**Daphnia magna APZ42_018663 (Fumarylacetoacetase) [A0A164YQG7]**

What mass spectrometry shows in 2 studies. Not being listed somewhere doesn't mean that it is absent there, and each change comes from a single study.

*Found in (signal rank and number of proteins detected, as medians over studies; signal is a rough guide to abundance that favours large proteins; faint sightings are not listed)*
whole body; no. 360 of 4400 (1 study)
whole organism; no. 330 of 2300 (1 study)
gut; no. 3100 of 5000 (1 study)